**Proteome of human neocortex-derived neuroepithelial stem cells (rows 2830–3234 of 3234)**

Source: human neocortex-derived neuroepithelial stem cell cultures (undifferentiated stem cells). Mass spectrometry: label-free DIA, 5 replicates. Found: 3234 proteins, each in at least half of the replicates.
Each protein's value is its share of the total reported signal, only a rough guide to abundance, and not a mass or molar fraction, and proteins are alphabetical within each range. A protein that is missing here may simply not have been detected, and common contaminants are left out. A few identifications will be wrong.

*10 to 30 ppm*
gene name	accession
AAAS	Q9NRG9
AAMP	Q13685
AARS2	Q5JTZ9
ACSS3	Q9H6R3
ADAM10	O14672
AGA	P20933
AGPAT3	Q9NRZ7
AGTRAP	Q6RW13
AKAP9	Q99996
AKT2	P31751
AMFR	Q9UKV5
ANKMY2	Q8IV38
ANO10	Q9NW15
ANTXR1	Q9H6X2
AP3M2	P53677
ARHGAP21	Q5T5U3
ARHGEF6	Q15052
ARHGEF7	Q14155
ASL	P04424
BECN1	Q14457
BPHL	Q86WA6
BRD3	Q15059
BTAF1	O14981
CAMSAP2	Q08AD1
CARD19	Q96LW7
CCDC25	Q86WR0
CCDC51	Q96ER9
CCDC90B	Q9GZT6
CCDC93	Q567U6
CCNYL1	Q8N7R7
CCZ1B	P86790
CEP43	O95684
CLCC1	Q96S66
CLIP1	P30622
CLUH	O75153
COMMD3	Q9UBI1
CRABP2	P29373
CRELD2	Q6UXH1
CTR9	Q6PD62
CYBC1	Q9BQA9
D2HGDH	Q8N465
DCAKD	Q8WVC6
DCLK2	Q8N568
DDHD2	O94830
DERA	Q9Y315
DHRS13	Q6UX07
DHRS7B	Q6IAN0
DNAJB12	Q9NXW2
DNMT3A	Q9Y6K1
EFL1	Q7Z2Z2
EGLN1	Q9GZT9
ERC1	Q8IUD2
EXOG	Q9Y2C4
FAHD2B	Q6P2I3
FAM118B	Q9BPY3
FAM136A	Q96C01
FARP1	Q9Y4F1
FBXO7	Q9Y3I1
FNBP1	Q96RU3
FNDC3A	Q9Y2H6
FNTB	P49356
FRYL	O94915
GALC	P54803
GALK1	P51570
GGPS1	O95749
GMPR	P36959
GNA14	O95837
GRIPAP1	Q4V328
GSTM1	P09488
GSTT2	P0CG29
H2AC21	Q8IUE6
HAX1	O00165
HDAC3	O15379
HDDC2	Q7Z4H3
HINT3	Q9NQE9
HKDC1	Q2TB90
HOOK3	Q86VS8
HPCAL1	P37235
IFT122	Q9HBG6
IPO11	Q9UI26
IQGAP3	Q86VI3
IQSEC1	Q6DN90
IRF2BP1	Q8IU81
IRF2BP2	Q7Z5L9
JAM2	P57087
KIAA1671	Q9BY89
KIF1B	O60333
KPNA1	P52294
KPNA4	O00629
LAS1L	Q9Y4W2
LCLAT1	Q6UWP7
LRRC57	Q8N9N7
LXN	Q9BS40
LYN	P07948
MAK16	Q9BXY0
MAP2K4	P45985
MAP2K6	P52564
MAP4K5	Q9Y4K4
MAPKAPK2	P49137
MARK2	Q7KZI7
MARK3	P27448
MDP1	Q86V88
MFN2	O95140
MIB1	Q86YT6
MIPEP	Q99797
MRPL24	Q96A35
MRPS14	O60783
MRPS25	P82663
MRPS33	Q9Y291
MYORG	Q6NSJ0
NLRX1	Q86UT6
NMD3	Q96D46
NOVA2	Q9UNW9
NPEPL1	Q8NDH3
NUMB	P49757
NUMBL	Q9Y6R0
NUP43	Q8NFH3
ODR4	Q5SWX8
ORMDL1	Q9P0S3
OTUD4	Q01804
OXA1L	Q15070
PACS2	Q86VP3
PALS1	Q8N3R9
PANK2	Q9BZ23
PANK3	Q9H999
PARD6B	Q9BYG5
PARP4	Q9UKK3
PCYT1A	P49585
PDS5B	Q9NTI5
PGAM4	Q8N0Y7
PIP4K2B	P78356
PKN1	Q16512
PLEKHA5	Q9HAU0
POGLUT3	Q7Z4H8
POP1	Q99575
PPIF	P30405
PPP2CB	P62714
PPP2R2D	Q66LE6
PPP2R5C	Q13362
PRKD1	Q15139
PRMT2	P55345
PSEN1	P49768
PTEN	P60484
PUM1	Q14671
RAB30	Q15771
RAB31	Q13636
RALB	P11234
RALGAPB	Q86X10
RAP1A	P62834
RBBP5	Q15291
RBM27	Q9P2N5
RBMXL1	Q96E39
RHOT1	Q8IXI2
RPL36AL	Q969Q0
RWDD1	Q9H446
SCRN3	Q0VDG4
SCYL2	Q6P3W7
SEL1L	Q9UBV2
SIRT2	Q8IXJ6
SIRT5	Q9NXA8
SLC25A18	Q9H1K4
SLC25A53	Q5H9E4
SLC35F6	Q8N357
SPECC1	Q5M775
SRGAP3	O43295
STK11IP	Q8N1F8
STK33	Q9BYT3
SURF1	Q15526
SURF4	O15260
SYNE1	Q8NF91
SYNJ1	O43426
SYVN1	Q86TM6
TAF15	Q92804
TAGLN3	Q9UI15
TBCK	Q8TEA7
TIMM23	O14925
TIMMDC1	Q9NPL8
TMCC1	O94876
TMEM214	Q6NUQ4
TMEM67	Q5HYA8
TMOD2	Q9NZR1
TRAM1	Q15629
TRAPPC11	Q7Z392
TRIP12	Q14669
TRMT6	Q9UJA5
TRNT1	Q96Q11
TRUB1	Q8WWH5
TUBA4A	P68366
UQCRFS1P1	P0C7P4
VAMP2	P63027
VANGL2	Q9ULK5
VPS37A	Q8NEZ2
VPS52	Q8N1B4
VTI1B	Q9UEU0
WDR3	Q9UNX4
WDR33	Q9C0J8
WDR35	Q9P2L0
WDR47	O94967
WDR48	Q8TAF3
WNK2	Q9Y3S1
YES1	P07947
YTHDF3	Q7Z739
ZC3H11A	O75152
ZFYVE21	Q9BQ24

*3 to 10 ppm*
gene name	accession
ADD3	Q9UEY8
AFG2A	Q8NB90
ALDH3A1	P30838
ALOX15	P16050
AMDHD2	Q9Y303
ANK3	Q12955
ANKRD13A	Q8IZ07
ANO6	Q4KMQ2
ARFGEF1	Q9Y6D6
ARHGAP5	Q13017
ARMT1	Q9H993
ASAP1	Q9ULH1
ATP1A3	P13637
ATP2B3	Q16720
BACC1	Q8IXM2
BBS2	Q9BXC9
BBS7	Q8IWZ6
BCAP29	Q9UHQ4
BCAS3	Q9H6U6
BCS1L	Q9Y276
BRAP	Q7Z569
BRAT1	Q6PJG6
BRD4	O60885
BROX	Q5VW32
C2CD5	Q86YS7
CACNA2D2	Q9NY47
CALB1	P05937
CAMK2G	Q13555
CDK16	Q00536
CEP131	Q9UPN4
CHCHD6	Q9BRQ6
CLPTM1L	Q96KA5
CNOT9	Q92600
CNRIP1	Q96F85
COG4	Q9H9E3
CRISPLD1	Q9H336
CRYAB	P02511
DCAF7	P61962
DHX29	Q7Z478
DIP2C	Q9Y2E4
DMXL2	Q8TDJ6
DNAH17	Q9UFH2
DNAH6	Q9C0G6
DNM3	Q9UQ16
DPY19L4	Q7Z388
DPYD	Q12882
DTNB	O60941
ELOA	Q14241
EPHB1	P54762
EPHB2	P29323
EPN2	O95208
ERBIN	Q96RT1
ERGIC2	Q96RQ1
ERLEC1	Q96DZ1
ERMP1	Q7Z2K6
EXD2	Q9NVH0
FBXL2	Q9UKC9
FBXL20	Q96IG2
FBXW9	Q5XUX1
FITM2	Q8N6M3
FKBP15	Q5T1M5
FPGT	O14772
FRMD5	Q7Z6J6
FYN	P06241
GAB1	Q13480
GALNS	P34059
GIT2	Q14161
GNPDA2	Q8TDQ7
GOLGA5	Q8TBA6
GRIA1	P42261
HARS2	P49590
HEMK2	Q9Y5N5
HRAS	P01112
HTRA1	Q92743
HTT	P42858
HYCC1	Q9BYI3
IFT172	Q9UG01
IFT43	Q96FT9
IFT88	Q13099
ISOC2	Q96AB3
ITCH	Q96J02
ITGB8	P26012
JUP	P14923
KATNB1	Q9BVA0
KIF27	Q86VH2
KIFBP	Q96EK5
KPNA6	O60684
LIN7A	O14910
LRRC8A	Q8IWT6
MACROD1	Q9BQ69
MAIP1	Q8WWC4
MAOA	P21397
MAOB	P27338
MAP4K3	Q8IVH8
MATN2	O00339
MFN1	Q8IWA4
MIA3	Q5JRA6
MIX23	Q4VC31
MPC2	O95563
MRPL14	Q6P1L8
MRPL16	Q9NX20
MRPL48	Q96GC5
MTPAP	Q9NVV4
NDRG2	Q9UN36
NDUFA2	O43678
NDUFAF3	Q9BU61
NEK7	Q8TDX7
NIN	Q8N4C6
NOVA1	P51513
NUBPL	Q8TB37
NUDT12	Q9BQG2
NUDT9	Q9BW91
ODF2	Q5BJF6
OSBPL9	Q96SU4
PCNT	O95613
PDPK1	O15530
PHC2	Q8IXK0
PHPT1	Q9NRX4
PIP4K2A	P48426
PIP4P1	Q86T03
PIP5K1C	O60331
PLPP1	O14494
PLXNB1	O43157
PPP1R9B	Q96SB3
PPP4R3A	Q6IN85
PRKACB	P22694
PRKCD	Q05655
PRUNE1	Q86TP1
QRSL1	Q9H0R6
RAP2C	Q9Y3L5
RBBP9	O75884
RBKS	Q9H477
RNASET2	O00584
RPRD2	Q5VT52
RTN1	Q16799
SARS2	Q9NP81
SAT2	Q96F10
SDC2	P34741
SDR39U1	Q9NRG7
SEPTIN3	Q9UH03
SLC12A9	Q9BXP2
SLC27A1	Q6PCB7
SMAD1	Q15797
SMAD2	Q15796
SMARCD1	Q96GM5
SNTB1	Q13884
SORBS1	Q9BX66
SORCS2	Q96PQ0
SPATA18	Q8TC71
STK38L	Q9Y2H1
STX2	P32856
TBC1D10B	Q4KMP7
TCTN1	Q2MV58
TK2	O00142
TLE3	Q04726
TLK2	Q86UE8
TMEM192	Q8IY95
TMEM47	Q9BQJ4
TOM1L1	O75674
TPPP	O94811
TSC22D1	Q15714
TTC21B	Q7Z4L5
TTC27	Q6P3X3
UBR1	Q8IWV7
UGGT2	Q9NYU1
USP15	Q9Y4E8
USP16	Q9Y5T5
VANGL1	Q8TAA9
VAT1L	Q9HCJ6
VPS18	Q9P253
WAPL	Q7Z5K2
WARS2	Q9UGM6
WDR54	Q9H977
ZMYM4	Q5VZL5
ZNF346	Q9UL40

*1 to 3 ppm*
gene	accession
ACAD11	Q709F0
ANK2	Q01484
AP1S1	P61966
COQ5	Q5HYK3
DNAJB4	Q9UDY4
FCSK	Q8N0W3
GDPD1	Q8N9F7
IFT140	Q96RY7
ITPR1	Q14643
MAPK10	P53779
MAPT	P10636
MMAA	Q8IVH4
NAA16	Q6N069
NCALD	P61601
OSCP1	Q8WVF1
PFKFB2	O60825
PGAM2	P15259
PLCXD3	Q63HM9
RPS6KA5	O75582
SBF2	Q86WG5
SCLY	Q96I15
TRIM3	O75382

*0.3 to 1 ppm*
symbol	accession
NBEA	Q8NFP9
PTPRE	P23469
RAB6B	Q9NRW1
TAOK2	Q9UL54